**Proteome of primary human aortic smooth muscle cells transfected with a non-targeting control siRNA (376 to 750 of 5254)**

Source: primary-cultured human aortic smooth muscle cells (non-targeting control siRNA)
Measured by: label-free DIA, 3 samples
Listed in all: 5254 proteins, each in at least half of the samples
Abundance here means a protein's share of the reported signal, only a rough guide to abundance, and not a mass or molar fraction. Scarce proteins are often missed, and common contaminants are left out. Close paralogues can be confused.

| Gene | Accession | Description | Abundance (%) |
| --- | --- | --- | --- |
| SLC25A3 | Q00325 | Solute carrier family 25 member 3 | 0.045 |
| NDUFA13 | Q9P0J0 | NADH dehydrogenase [ubiquinone] 1 alpha subcomplex subunit 13 | 0.045 |
| FN1 | P02751 | Fibronectin | 0.045 |
| HDLBP | Q00341 | Vigilin | 0.045 |
| ALCAM | Q13740 | CD166 antigen | 0.045 |
| RPS2 | P15880 | Small ribosomal subunit protein uS5 | 0.044 |
| UGP2 | Q16851 | UTP--glucose-1-phosphate uridylyltransferase | 0.044 |
| PLOD1 | Q02809 | Procollagen-lysine,2-oxoglutarate 5-dioxygenase 1 | 0.044 |
| ANP32A | P39687 | Acidic leucine-rich nuclear phosphoprotein 32 family member A | 0.044 |
| DYNC1H1 | Q14204 | Cytoplasmic dynein 1 heavy chain 1 | 0.044 |
| HNRNPM | P52272 | Heterogeneous nuclear ribonucleoprotein M | 0.044 |
| SSR1 | P43307 | Translocon-associated protein subunit alpha | 0.044 |
| ETFB | P38117 | Electron transfer flavoprotein subunit beta | 0.044 |
| DDOST | P39656 | Dolichyl-diphosphooligosaccharide--protein glycosyltransferase 48 kDa subunit | 0.044 |
| LDHAL6A | Q6ZMR3 | L-lactate dehydrogenase A-like 6A | 0.044 |
| PSMA1 | P25786 | Proteasome subunit alpha type-1 | 0.044 |
| EEF1G | P26641 | Elongation factor 1-gamma | 0.044 |
| TFRC | P02786 | Transferrin receptor protein 1 | 0.044 |
| PPP2R1A | P30153 | Serine/threonine-protein phosphatase 2A 65 kDa regulatory subunit A alpha isoform | 0.043 |
| RPL14 | P50914 | Large ribosomal subunit protein eL14 | 0.043 |
| ATP6V1B2 | P21281 | V-type proton ATPase subunit B, brain isoform | 0.043 |
| PSMB2 | P49721 | Proteasome subunit beta type-2 | 0.043 |
| ATP6V1B1 | P15313 | V-type proton ATPase subunit B, kidney isoform | 0.043 |
| MAP1B | P46821 | Microtubule-associated protein 1B | 0.043 |
| COX5B | P10606 | Cytochrome c oxidase subunit 5B, mitochondrial | 0.043 |
| NEDD8 | Q15843 | Ubiquitin-like protein NEDD8 | 0.042 |
| ASNS | P08243 | Asparagine synthetase [glutamine-hydrolyzing] | 0.042 |
| PFKP | Q01813 | ATP-dependent 6-phosphofructokinase, platelet type | 0.042 |
| HSPA1A | P0DMV8 | Heat shock 70 kDa protein 1A | 0.042 |
| SSR4 | P51571 | Translocon-associated protein subunit delta | 0.042 |
| CTTN | Q14247 | Src substrate cortactin | 0.042 |
| CLPP | Q16740 | ATP-dependent Clp protease proteolytic subunit, mitochondrial | 0.041 |
| MAPK1 | P28482 | Mitogen-activated protein kinase 1 | 0.041 |
| MACROH2A1 | O75367 | Core histone macro-H2A.1 | 0.041 |
| COL4A1 | P02462 | Collagen alpha-1(IV) chain | 0.041 |
| S100A13 | Q99584 | Protein S100-A13 | 0.041 |
| TALDO1 | P37837 | Transaldolase | 0.041 |
| RPL35 | P42766 | Large ribosomal subunit protein uL29 | 0.041 |
| TRIM28 | Q13263 | Transcription intermediary factor 1-beta | 0.041 |
| PTMS | P20962 | Parathymosin | 0.041 |
| EIF1AY | O14602 | Eukaryotic translation initiation factor 1A, Y-chromosomal | 0.041 |
| BZW1 | Q7L1Q6 | eIF5-mimic protein 2 | 0.041 |
| EIF3H | O15372 | Eukaryotic translation initiation factor 3 subunit H | 0.041 |
| TCP1 | P17987 | T-complex protein 1 subunit alpha | 0.041 |
| AP2M1 | Q96CW1 | AP-2 complex subunit mu | 0.04 |
| RPS23 | P62266 | Small ribosomal subunit protein uS12 | 0.04 |
| COPG1 | Q9Y678 | Coatomer subunit gamma-1 | 0.04 |
| NOMO1 | Q15155 | BOS complex subunit NOMO1 | 0.04 |
| ARL6IP5 | O75915 | PRA1 family protein 3 | 0.04 |
| PRDX3 | P30048 | Thioredoxin-dependent peroxide reductase, mitochondrial | 0.04 |
| NIBAN2 | Q96TA1 | Protein Niban 2 | 0.04 |
| PPA1 | Q15181 | Inorganic pyrophosphatase | 0.04 |
| EIF1AX | P47813 | Eukaryotic translation initiation factor 1A, X-chromosomal | 0.04 |
| SEPTIN9 | Q9UHD8 | Septin-9 | 0.04 |
| VARS1 | P26640 | Valine--tRNA ligase | 0.04 |
| NAP1L1 | P55209 | Nucleosome assembly protein 1-like 1 | 0.04 |
| ARPC1A | Q92747 | Actin-related protein 2/3 complex subunit 1A | 0.04 |
| IMPDH2 | P12268 | Inosine-5'-monophosphate dehydrogenase 2 | 0.04 |
| COL3A1 | P02461 | Collagen alpha-1(III) chain | 0.039 |
| IGF2R | P11717 | Cation-independent mannose-6-phosphate receptor | 0.039 |
| GLRX3 | O76003 | Glutaredoxin-3 | 0.039 |
| EIF3D | O15371 | Eukaryotic translation initiation factor 3 subunit D | 0.039 |
| FLNB | O75369 | Filamin-B | 0.039 |
| COPB2 | P35606 | Coatomer subunit beta' | 0.039 |
| COL6A3 | P12111 | Collagen alpha-3(VI) chain | 0.039 |
| RPL17 | P18621 | Large ribosomal subunit protein uL22 | 0.039 |
| DHX9 | Q08211 | ATP-dependent RNA helicase A | 0.039 |
| ARCN1 | P48444 | Coatomer subunit delta | 0.039 |
| H2AC7 | P20671 | Histone H2A type 1-D | 0.039 |
| CRYAB | P02511 | Alpha-crystallin B chain | 0.039 |
| SRRM2 | Q9UQ35 | Serine/arginine repetitive matrix protein 2 | 0.039 |
| PIPSL | A2A3N6 | Putative PIP5K1A and PSMD4-like protein | 0.038 |
| GPI | P06744 | Glucose-6-phosphate isomerase | 0.038 |
| SLC25A6 | P12236 | ADP/ATP translocase 3 | 0.038 |
| H2AC20 | Q16777 | Histone H2A type 2-C | 0.038 |
| DDT | P30046 | D-dopachrome decarboxylase | 0.038 |
| PEBP1 | P30086 | Phosphatidylethanolamine-binding protein 1 | 0.038 |
| RTRAF | Q9Y224 | RNA transcription, translation and transport factor protein | 0.038 |
| CAST | P20810 | Calpastatin | 0.038 |
| CLTCL1 | P53675 | Clathrin heavy chain 2 | 0.038 |
| TJP2 | Q9UDY2 | Tight junction protein 2 | 0.038 |
| GBE1 | Q04446 | 1,4-alpha-glucan-branching enzyme | 0.038 |
| COPB1 | P53618 | Coatomer subunit beta | 0.038 |
| PDCD6IP | Q8WUM4 | Programmed cell death 6-interacting protein | 0.037 |
| TMED9 | Q9BVK6 | Transmembrane emp24 domain-containing protein 9 | 0.037 |
| ACTR3 | P61158 | Actin-related protein 3 | 0.037 |
| HNRNPF | P52597 | Heterogeneous nuclear ribonucleoprotein F | 0.037 |
| RAB10 | P61026 | Ras-related protein Rab-10 | 0.037 |
| FBL | P22087 | rRNA 2'-O-methyltransferase fibrillarin | 0.037 |
| MTHFD1 | P11586 | C-1-tetrahydrofolate synthase, cytoplasmic | 0.037 |
| PSMD4 | P55036 | 26S proteasome non-ATPase regulatory subunit 4 | 0.037 |
| ATP1A3 | P13637 | Sodium/potassium-transporting ATPase subunit alpha-3 | 0.037 |
| HNRNPL | P14866 | Heterogeneous nuclear ribonucleoprotein L | 0.037 |
| PSMD11 | O00231 | 26S proteasome non-ATPase regulatory subunit 11 | 0.037 |
| WIPF1 | O43516 | WAS/WASL-interacting protein family member 1 | 0.037 |
| HNRNPR | O43390 | Heterogeneous nuclear ribonucleoprotein R | 0.037 |
| TFPI2 | P48307 | Tissue factor pathway inhibitor 2 | 0.037 |
| RPL19 | P84098 | Large ribosomal subunit protein eL19 | 0.036 |
| FHL2 | Q14192 | Four and a half LIM domains protein 2 | 0.036 |
| CCT2 | P78371 | T-complex protein 1 subunit beta | 0.036 |
| PTGES3 | Q15185 | Prostaglandin E synthase 3 | 0.036 |
| PLPBP | O94903 | Pyridoxal phosphate homeostasis protein | 0.036 |
| CAND1 | Q86VP6 | Cullin-associated NEDD8-dissociated protein 1 | 0.036 |
| EPRS1 | P07814 | Bifunctional glutamate/proline--tRNA ligase | 0.036 |
| AIMP1 | Q12904 | Aminoacyl tRNA synthase complex-interacting multifunctional protein 1 | 0.036 |
| TXNDC17 | Q9BRA2 | Thioredoxin domain-containing protein 17 | 0.036 |
| HADHB | P55084 | Trifunctional enzyme subunit beta, mitochondrial | 0.036 |
| CMPK1 | P30085 | UMP-CMP kinase | 0.036 |
| VAPA | Q9P0L0 | Vesicle-associated membrane protein-associated protein A | 0.036 |
| SUB1 | P53999 | Activated RNA polymerase II transcriptional coactivator p15 | 0.036 |
| FUS | P35637 | RNA-binding protein FUS | 0.036 |
| CTSZ | Q9UBR2 | Cathepsin Z | 0.036 |
| DBN1 | Q16643 | Drebrin | 0.036 |
| EZR | P15311 | Ezrin | 0.036 |
| HEATR1 | Q9H583 | HEAT repeat-containing protein 1 | 0.036 |
| CLIC4 | Q9Y696 | Chloride intracellular channel protein 4 | 0.035 |
| CRTAP | O75718 | Cartilage-associated protein | 0.035 |
| PHB2 | Q99623 | Prohibitin-2 | 0.035 |
| OAT | P04181 | Ornithine aminotransferase, mitochondrial | 0.035 |
| P4HA1 | P13674 | Prolyl 4-hydroxylase subunit alpha-1 | 0.035 |
| UBE2I | P63279 | SUMO-conjugating enzyme UBC9 | 0.035 |
| PABPC3 | Q9H361 | Polyadenylate-binding protein 3 | 0.035 |
| ELAVL1 | Q15717 | ELAV-like protein 1 | 0.035 |
| TUBB6 | Q9BUF5 | Tubulin beta-6 chain | 0.035 |
| PCBP1 | Q15365 | Poly(rC)-binding protein 1 | 0.035 |
| WARS1 | P23381 | Tryptophan--tRNA ligase, cytoplasmic | 0.035 |
| P3H1 | Q32P28 | Prolyl 3-hydroxylase 1 | 0.035 |
| ARPC1B | O15143 | Actin-related protein 2/3 complex subunit 1B | 0.035 |
| GMFB | P60983 | Glia maturation factor beta | 0.035 |
| HMGB1P1 | B2RPK0 | High mobility group protein B1-like 1 | 0.034 |
| PTMA | P06454 | Prothymosin alpha | 0.034 |
| PDHA1 | P08559 | Pyruvate dehydrogenase E1 component subunit alpha, somatic form, mitochondrial | 0.034 |
| UBE2V2 | Q15819 | Ubiquitin-conjugating enzyme E2 variant 2 | 0.034 |
| TXNL1 | O43396 | Thioredoxin-like protein 1 | 0.034 |
| FABP3 | P05413 | Fatty acid-binding protein, heart | 0.034 |
| PABPC1 | P11940 | Polyadenylate-binding protein 1 | 0.034 |
| PDLIM5 | Q96HC4 | PDZ and LIM domain protein 5 | 0.034 |
| NUCB1 | Q02818 | Nucleobindin-1 | 0.034 |
| TXNRD1 | Q16881 | Thioredoxin reductase 1, cytoplasmic | 0.034 |
| LMO7 | Q8WWI1 | LIM domain only protein 7 | 0.034 |
| EPS8 | Q12929 | Epidermal growth factor receptor kinase substrate 8 | 0.034 |
| KRT8 | P05787 | Keratin, type II cytoskeletal 8 | 0.034 |
| ZNF207 | O43670 | BUB3-interacting and GLEBS motif-containing protein ZNF207 | 0.034 |
| TPT1 | P13693 | Translationally-controlled tumor protein | 0.033 |
| AP3S1 | Q92572 | AP-3 complex subunit sigma-1 | 0.033 |
| LAMP1 | P11279 | Lysosome-associated membrane glycoprotein 1 | 0.033 |
| DDX1 | Q92499 | ATP-dependent RNA helicase DDX1 | 0.033 |
| S100A16 | Q96FQ6 | Protein S100-A16 | 0.033 |
| PSMD13 | Q9UNM6 | 26S proteasome non-ATPase regulatory subunit 13 | 0.033 |
| XRCC5 | P13010 | X-ray repair cross-complementing protein 5 | 0.033 |
| FERMT2 | Q96AC1 | Fermitin family homolog 2 | 0.033 |
| ETFA | P13804 | Electron transfer flavoprotein subunit alpha, mitochondrial | 0.033 |
| HMGB1 | P09429 | High mobility group protein B1 | 0.033 |
| H2AZ1 | P0C0S5 | Histone H2A.Z | 0.033 |
| CRIP2 | P52943 | Cysteine-rich protein 2 | 0.033 |
| FKBP5 | Q13451 | Peptidyl-prolyl cis-trans isomerase FKBP5 | 0.033 |
| SNX3 | O60493 | Sorting nexin-3 | 0.033 |
| SF3B1 | O75533 | Splicing factor 3B subunit 1 | 0.033 |
| VDAC2 | P45880 | Non-selective voltage-gated ion channel VDAC2 | 0.032 |
| PARK7 | Q99497 | Parkinson disease protein 7 | 0.032 |
| LGALS3 | P17931 | Galectin-3 | 0.032 |
| YWHAH | Q04917 | 14-3-3 protein eta | 0.032 |
| ATP1A2 | P50993 | Sodium/potassium-transporting ATPase subunit alpha-2 | 0.032 |
| ATP1A4 | Q13733 | Sodium/potassium-transporting ATPase subunit alpha-4 | 0.032 |
| AP3B1 | O00203 | AP-3 complex subunit beta-1 | 0.032 |
| PSMC2 | P35998 | 26S proteasome regulatory subunit 7 | 0.032 |
| PRKDC | P78527 | DNA-dependent protein kinase catalytic subunit | 0.032 |
| NDUFV2 | P19404 | NADH dehydrogenase [ubiquinone] flavoprotein 2, mitochondrial | 0.032 |
| VPS26A | O75436 | Vacuolar protein sorting-associated protein 26A | 0.032 |
| CORO6 | Q6QEF8 | Coronin-6 | 0.032 |
| ESYT1 | Q9BSJ8 | Extended synaptotagmin-1 | 0.032 |
| KPNA6 | O60684 | Importin subunit alpha-7 | 0.032 |
| MESD | Q14696 | LRP chaperone MESD | 0.032 |
| ANXA11 | P50995 | Annexin A11 | 0.031 |
| PLOD3 | O60568 | Multifunctional procollagen lysine hydroxylase and glycosyltransferase LH3 | 0.031 |
| TMED7 | Q9Y3B3 | Transmembrane emp24 domain-containing protein 7 | 0.031 |
| AFAP1 | Q8N556 | Actin filament-associated protein 1 | 0.031 |
| JPT2 | Q9H910 | Jupiter microtubule associated homolog 2 | 0.031 |
| TXNDC12 | O95881 | Thioredoxin domain-containing protein 12 | 0.031 |
| BSG | P35613 | Basigin | 0.031 |
| FKBP9 | O95302 | Peptidyl-prolyl cis-trans isomerase FKBP9 | 0.031 |
| UBAP2L | Q14157 | Ubiquitin-associated protein 2-like | 0.031 |
| COLGALT1 | Q8NBJ5 | Procollagen galactosyltransferase 1 | 0.031 |
| PRKAR2A | P13861 | cAMP-dependent protein kinase type II-alpha regulatory subunit | 0.031 |
| PCNA | P12004 | Proliferating cell nuclear antigen | 0.031 |
| RPL28 | P46779 | Large ribosomal subunit protein eL28 | 0.031 |
| IPO5 | O00410 | Importin-5 | 0.031 |
| DDX3Y | O15523 | ATP-dependent RNA helicase DDX3Y | 0.031 |
| DNAJB11 | Q9UBS4 | DnaJ homolog subfamily B member 11 | 0.031 |
| LAMP2 | P13473 | Lysosome-associated membrane glycoprotein 2 | 0.03 |
| ARPC2 | O15144 | Actin-related protein 2/3 complex subunit 2 | 0.03 |
| SEC16A | O15027 | Protein transport protein Sec16A | 0.03 |
| CCT4 | P50991 | T-complex protein 1 subunit delta | 0.03 |
| DNM2 | P50570 | Dynamin-2 | 0.03 |
| ATP2A2 | P16615 | Sarcoplasmic/endoplasmic reticulum calcium ATPase 2 | 0.03 |
| ARHGAP1 | Q07960 | Rho GTPase-activating protein 1 | 0.03 |
| GNS | P15586 | N-acetylglucosamine-6-sulfatase | 0.03 |
| EHD2 | Q9NZN4 | EH domain-containing protein 2 | 0.03 |
| DNM1 | Q05193 | Dynamin-1 | 0.03 |
| TMEM109 | Q9BVC6 | Voltage-gated monoatomic cation channel TMEM109 | 0.03 |
| ACTR3B | Q9P1U1 | Actin-related protein 3B | 0.03 |
| EIF3B | P55884 | Eukaryotic translation initiation factor 3 subunit B | 0.03 |
| DDX3X | O00571 | ATP-dependent RNA helicase DDX3X | 0.03 |
| LRRC59 | Q96AG4 | Leucine-rich repeat-containing protein 59 | 0.03 |
| RPL32 | P62910 | Large ribosomal subunit protein eL32 | 0.03 |
| EIF2S2 | P20042 | Eukaryotic translation initiation factor 2 subunit 2 | 0.03 |
| WDR75 | Q8IWA0 | WD repeat-containing protein 75 | 0.03 |
| NES | P48681 | Nestin | 0.03 |
| EIF4G2 | P78344 | Eukaryotic translation initiation factor 4 gamma 2 | 0.03 |
| KIF5B | P33176 | Kinesin-1 heavy chain | 0.03 |
| VDAC1 | P21796 | Non-selective voltage-gated ion channel VDAC1 | 0.03 |
| CSDE1 | O75534 | Cold shock domain-containing protein E1 | 0.029 |
| LARS1 | Q9P2J5 | Leucine--tRNA ligase, cytoplasmic | 0.029 |
| PGLS | O95336 | 6-phosphogluconolactonase | 0.029 |
| ATP2A3 | Q93084 | Sarcoplasmic/endoplasmic reticulum calcium ATPase 3 | 0.029 |
| KRT18 | P05783 | Keratin, type I cytoskeletal 18 | 0.029 |
| BASP1 | P80723 | Brain acid soluble protein 1 | 0.029 |
| ANXA7 | P20073 | Annexin A7 | 0.029 |
| SEC23A | Q15436 | Protein transport protein Sec23A | 0.029 |
| REXO2 | Q9Y3B8 | Oligoribonuclease, mitochondrial | 0.029 |
| PSMC3 | P17980 | 26S proteasome regulatory subunit 6A | 0.029 |
| CNPY2 | Q9Y2B0 | Protein canopy homolog 2 | 0.029 |
| MMP14 | P50281 | Matrix metalloproteinase-14 | 0.029 |
| UHRF1 | Q96T88 | E3 ubiquitin-protein ligase UHRF1 | 0.029 |
| SERBP1 | Q8NC51 | SERPINE1 mRNA-binding protein 1 | 0.029 |
| NAPA | P54920 | Alpha-soluble NSF attachment protein | 0.029 |
| SF3B6 | Q9Y3B4 | Splicing factor 3B subunit 6 | 0.029 |
| ATP2A1 | O14983 | Sarcoplasmic/endoplasmic reticulum calcium ATPase 1 | 0.028 |
| HNRNPAB | Q99729 | Heterogeneous nuclear ribonucleoprotein A/B | 0.028 |
| SERPINB2 | P05120 | Plasminogen activator inhibitor 2 | 0.028 |
| RPL3 | P39023 | Large ribosomal subunit protein uL3 | 0.028 |
| HSP90AB2P | Q58FF8 | Putative heat shock protein HSP 90-beta 2 | 0.028 |
| FGD4 | Q96M96 | FYVE, RhoGEF and PH domain-containing protein 4 | 0.028 |
| FASN | P49327 | Fatty acid synthase | 0.028 |
| SRSF2 | Q01130 | Serine/arginine-rich splicing factor 2 | 0.028 |
| PTBP1 | P26599 | Polypyrimidine tract-binding protein 1 | 0.028 |
| COL5A2 | P05997 | Collagen alpha-2(V) chain | 0.028 |
| NARS1 | O43776 | Asparagine--tRNA ligase, cytoplasmic | 0.028 |
| SLC25A5 | P05141 | ADP/ATP translocase 2 | 0.028 |
| DDX5 | P17844 | Probable ATP-dependent RNA helicase DDX5 | 0.028 |
| ARPC3 | O15145 | Actin-related protein 2/3 complex subunit 3 | 0.028 |
| GNPNAT1 | Q96EK6 | Glucosamine 6-phosphate N-acetyltransferase | 0.028 |
| PSAT1 | Q9Y617 | Phosphoserine aminotransferase | 0.028 |
| YARS1 | P54577 | Tyrosine--tRNA ligase, cytoplasmic | 0.028 |
| EHD1 | Q9H4M9 | EH domain-containing protein 1 | 0.028 |
| CCT6A | P40227 | T-complex protein 1 subunit zeta | 0.028 |
| PSMB1 | P20618 | Proteasome subunit beta type-1 | 0.027 |
| DR1 | Q01658 | Protein Dr1 | 0.027 |
| P4HA2 | O15460 | Prolyl 4-hydroxylase subunit alpha-2 | 0.027 |
| HNRNPH1 | P31943 | Heterogeneous nuclear ribonucleoprotein H | 0.027 |
| COL5A1 | P20908 | Collagen alpha-1(V) chain | 0.027 |
| TBCA | O75347 | Tubulin-specific chaperone A | 0.027 |
| EIF3J | O75822 | Eukaryotic translation initiation factor 3 subunit J | 0.027 |
| CTNND1 | O60716 | Catenin delta-1 | 0.027 |
| DBI | P07108 | Acyl-CoA-binding protein | 0.027 |
| IMMT | Q16891 | MICOS complex subunit MIC60 | 0.027 |
| AIP | O00170 | AH receptor-interacting protein | 0.027 |
| PSIP1 | O75475 | PC4 and SFRS1-interacting protein | 0.027 |
| MARS1 | P56192 | Methionine--tRNA ligase, cytoplasmic | 0.027 |
| OXSR1 | O95747 | Serine/threonine-protein kinase OSR1 | 0.027 |
| CNN3 | Q15417 | Calponin-3 | 0.027 |
| MAP7D1 | Q3KQU3 | MAP7 domain-containing protein 1 | 0.027 |
| ATIC | P31939 | Bifunctional purine biosynthesis protein ATIC | 0.027 |
| UBXN1 | Q04323 | UBX domain-containing protein 1 | 0.026 |
| FHL1 | Q13642 | Four and a half LIM domains protein 1 | 0.026 |
| SEPTIN7 | Q16181 | Septin-7 | 0.026 |
| EIF4B | P23588 | Eukaryotic translation initiation factor 4B | 0.026 |
| ALDH18A1 | P54886 | Delta-1-pyrroline-5-carboxylate synthase | 0.026 |
| ZNF185 | O15231 | Zinc finger protein 185 | 0.026 |
| ACTR3C | Q9C0K3 | Actin-related protein 3C | 0.026 |
| MAPRE1 | Q15691 | Microtubule-associated protein RP/EB family member 1 | 0.026 |
| ARHGDIB | P52566 | Rho GDP-dissociation inhibitor 2 | 0.026 |
| PPP1R14B | Q96C90 | Protein phosphatase 1 regulatory subunit 14B | 0.026 |
| KCTD8 | Q6ZWB6 | BTB/POZ domain-containing protein KCTD8 | 0.026 |
| SKIC2 | Q15477 | Superkiller complex protein 2 | 0.026 |
| CDC37 | Q16543 | Hsp90 co-chaperone Cdc37 | 0.026 |
| ENSA | O43768 | Alpha-endosulfine | 0.026 |
| ILK | Q13418 | Scaffold protein ILK | 0.026 |
| ADI1 | Q9BV57 | Acireductone dioxygenase | 0.026 |
| PDHB | P11177 | Pyruvate dehydrogenase E1 component subunit beta, mitochondrial | 0.025 |
| OGDH | Q02218 | 2-oxoglutarate dehydrogenase complex component E1 | 0.025 |
| RPS27L | Q71UM5 | Ribosomal protein eS27-like | 0.025 |
| NME1 | P15531 | Nucleoside diphosphate kinase A | 0.025 |
| GNB1 | P62873 | Guanine nucleotide-binding protein G(I)/G(S)/G(T) subunit beta-1 | 0.025 |
| PA2G4 | Q9UQ80 | Proliferation-associated protein 2G4 | 0.025 |
| COL6A1 | P12109 | Collagen alpha-1(VI) chain | 0.025 |
| ANXA4 | P09525 | Annexin A4 | 0.025 |
| GDI1 | P31150 | Rab GDP dissociation inhibitor alpha | 0.025 |
| SH3BGRL | O75368 | Adapter SH3BGRL | 0.025 |
| TRIOBP | Q9H2D6 | TRIO and F-actin-binding protein | 0.025 |
| PHB1 | P35232 | Prohibitin 1 | 0.025 |
| ATP5F1C | P36542 | ATP synthase F(1) complex subunit gamma, mitochondrial | 0.025 |
| TNKS1BP1 | Q9C0C2 | 182 kDa tankyrase-1-binding protein | 0.025 |
| CARS1 | P49589 | Cysteine--tRNA ligase, cytoplasmic | 0.025 |
| ACP2 | P11117 | Lysosomal acid phosphatase | 0.025 |
| SF3B2 | Q13435 | Splicing factor 3B subunit 2 | 0.025 |
| MRPL12 | P52815 | Large ribosomal subunit protein bL12m | 0.025 |
| TPD52L2 | O43399 | Tumor protein D54 | 0.025 |
| MAT2A | P31153 | S-adenosylmethionine synthase isoform type-2 | 0.025 |
| SPARC | P09486 | SPARC | 0.025 |
| CLIC6 | Q96NY7 | Chloride intracellular channel protein 6 | 0.025 |
| SEPTIN2 | Q15019 | Septin-2 | 0.025 |
| FARSA | Q9Y285 | Phenylalanine--tRNA ligase alpha subunit | 0.025 |
| RUVBL2 | Q9Y230 | RuvB-like 2 | 0.024 |
| FKBP3 | Q00688 | Peptidyl-prolyl cis-trans isomerase FKBP3 | 0.024 |
| UFM1 | P61960 | Ubiquitin-fold modifier 1 | 0.024 |
| PSMC4 | P43686 | 26S proteasome regulatory subunit 6B | 0.024 |
| SNRPF | P62306 | Small nuclear ribonucleoprotein F | 0.024 |
| CSTB | P04080 | Cystatin-B | 0.024 |
| ADAM9 | Q13443 | Disintegrin and metalloproteinase domain-containing protein 9 | 0.024 |
| TEX2 | Q8IWB9 | Testis-expressed protein 2 | 0.024 |
| PNP | P00491 | Purine nucleoside phosphorylase | 0.024 |
| HEXB | P07686 | Beta-hexosaminidase subunit beta | 0.024 |
| COX4I1 | P13073 | Cytochrome c oxidase subunit 4 isoform 1, mitochondrial | 0.024 |
| FDPS | P14324 | Farnesyl pyrophosphate synthase | 0.024 |
| AKR1B1 | P15121 | Aldo-keto reductase family 1 member B1 | 0.024 |
| KIF5C | O60282 | Kinesin heavy chain isoform 5C | 0.024 |
| H4C7 | Q99525 | Histone H4-like protein type G | 0.024 |
| GRPEL1 | Q9HAV7 | GrpE protein homolog 1, mitochondrial | 0.024 |
| KIF5A | Q12840 | Kinesin heavy chain isoform 5A | 0.024 |
| IDH1 | O75874 | Isocitrate dehydrogenase [NADP] cytoplasmic | 0.024 |
| HSP90AA5P | Q58FG0 | Putative heat shock protein HSP 90-alpha A5 | 0.024 |
| HP1BP3 | Q5SSJ5 | Heterochromatin protein 1-binding protein 3 | 0.024 |
| FKBP7 | Q9Y680 | Peptidyl-prolyl cis-trans isomerase FKBP7 | 0.024 |
| KARS1 | Q15046 | Lysine--tRNA ligase | 0.024 |
| COX6B1 | P14854 | Cytochrome c oxidase subunit 6B1 | 0.024 |
| CTSC | P53634 | Dipeptidyl peptidase 1 | 0.024 |
| HSPA4 | P34932 | Heat shock 70 kDa protein 4 | 0.024 |
| PSMD1 | Q99460 | 26S proteasome non-ATPase regulatory subunit 1 | 0.024 |
| SEPTIN14 | Q6ZU15 | Septin-14 | 0.023 |
| COL6A2 | P12110 | Collagen alpha-2(VI) chain | 0.023 |
| LIMA1 | Q9UHB6 | LIM domain and actin-binding protein 1 | 0.023 |
| PCBP2 | Q15366 | Poly(rC)-binding protein 2 | 0.023 |
| SSBP1 | Q04837 | Single-stranded DNA-binding protein, mitochondrial | 0.023 |
| SKP1 | P63208 | S-phase kinase-associated protein 1 | 0.023 |
| MTDH | Q86UE4 | Protein LYRIC | 0.023 |
| CAPN1 | P07384 | Calpain-1 catalytic subunit | 0.023 |
| CSE1L | P55060 | Exportin-2 | 0.023 |
| COPS6 | Q7L5N1 | COP9 signalosome complex subunit 6 | 0.023 |
| PAK2 | Q13177 | Serine/threonine-protein kinase PAK 2 | 0.023 |
| MAOA | P21397 | Amine oxidase [flavin-containing] A | 0.023 |
| PAICS | P22234 | Bifunctional phosphoribosylaminoimidazole carboxylase/phosphoribosylaminoimidazole succinocarboxamide synthetase | 0.023 |
| FARSB | Q9NSD9 | Phenylalanine--tRNA ligase beta subunit | 0.023 |
| CYBRD1 | Q53TN4 | Plasma membrane ascorbate-dependent reductase CYBRD1 | 0.023 |
| LRPAP1 | P30533 | Alpha-2-macroglobulin receptor-associated protein | 0.023 |
| EIF2S1 | P05198 | Eukaryotic translation initiation factor 2 subunit 1 | 0.023 |
| PKN1 | Q16512 | Serine/threonine-protein kinase N1 | 0.023 |
| LPP | Q93052 | Lipoma-preferred partner | 0.023 |
| SCARB2 | Q14108 | Lysosome membrane protein 2 | 0.023 |
| SARS1 | P49591 | Serine--tRNA ligase, cytoplasmic | 0.023 |
| NSDHL | Q15738 | Sterol-4-alpha-carboxylate 3-dehydrogenase, decarboxylating | 0.023 |
| EPB41L2 | O43491 | Band 4.1-like protein 2 | 0.023 |
| TUBB8 | Q3ZCM7 | Tubulin beta-8 chain | 0.023 |
| CBFB | Q13951 | Core-binding factor subunit beta | 0.023 |
| PHLDB1 | Q86UU1 | Pleckstrin homology-like domain family B member 1 | 0.023 |
| DNAJB1 | P25685 | DnaJ homolog subfamily B member 1 | 0.023 |
| UBE2L5 | A0A1B0GUS4 | Ubiquitin-conjugating enzyme E2 L5 | 0.023 |
| DLD | P09622 | Dihydrolipoyl dehydrogenase, mitochondrial | 0.023 |
| ZC3HAV1 | Q7Z2W4 | Zinc finger CCCH-type antiviral protein 1 | 0.023 |
| CS | O75390 | Citrate synthase, mitochondrial | 0.022 |
| VTA1 | Q9NP79 | Vacuolar protein sorting-associated protein VTA1 homolog | 0.022 |
| TNPO1 | Q92973 | Transportin-1 | 0.022 |
| PSMA4 | P25789 | Proteasome subunit alpha type-4 | 0.022 |
| HARS1 | P12081 | Histidine--tRNA ligase, cytoplasmic | 0.022 |
| USO1 | O60763 | General vesicular transport factor p115 | 0.022 |
| CNN2 | Q99439 | Calponin-2 | 0.022 |
| GPX1 | P07203 | Glutathione peroxidase 1 | 0.022 |
| THRAP3 | Q9Y2W1 | Thyroid hormone receptor-associated protein 3 | 0.022 |
| NPEPPS | P55786 | Puromycin-sensitive aminopeptidase | 0.022 |
| PDIA5 | Q14554 | Protein disulfide-isomerase A5 | 0.022 |
| RBM39 | Q14498 | RNA-binding protein 39 | 0.022 |
| PSMD8 | P48556 | 26S proteasome non-ATPase regulatory subunit 8 | 0.022 |
| SEC24D | O94855 | Protein transport protein Sec24D | 0.022 |
| RANBP2 | P49792 | E3 SUMO-protein ligase RanBP2 | 0.022 |
| CACYBP | Q9HB71 | Calcyclin-binding protein | 0.022 |